Title: NTMT1 – N-terminal Xaa-Pro-Lys N-methyltransferase 1, Chlorocebus sabaeus [A0A0D9RQ32]

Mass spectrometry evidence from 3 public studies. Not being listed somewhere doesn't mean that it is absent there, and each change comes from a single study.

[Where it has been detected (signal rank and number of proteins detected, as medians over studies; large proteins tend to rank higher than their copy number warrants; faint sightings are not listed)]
COS-7 cells  #1000 of 7900 (1 study)
Vero E6 cells (Chlorocebus sabaeus with Severe acute respiratory syndrome coronavirus 2)  #2300 of 5300 (2 studies, 2100 to 2500)
Vero E6 cells  #2500 of 6100 (1 study)